**Toxoplasma gondii TGGT1_316255 – Uncharacterized protein**

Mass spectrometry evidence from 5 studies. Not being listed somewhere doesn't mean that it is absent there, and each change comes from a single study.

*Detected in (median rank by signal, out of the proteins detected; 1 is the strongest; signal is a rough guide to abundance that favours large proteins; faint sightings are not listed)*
  tachyzoites; #1800 of 4400 (3 studies, 1200 to 2100)
  cultured cells; #1400 of 2600 (1 study)

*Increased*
  1% oxygen vs 21% oxygen, in parasites with wild-type TgPRO, in Toxoplasma gondii tachyzoites (RH dKU80 background) complemented with TgPRO, grown in human fibroblasts and isolated: 1.6x (n=3)
  1% oxygen vs 21% oxygen, in parasites with RNA-binding-deficient TgPRO mutant, in Toxoplasma gondii tachyzoites (RH dKU80 background) complemented with TgPRO, grown in human fibroblasts and isolated: 1.5x (n=3)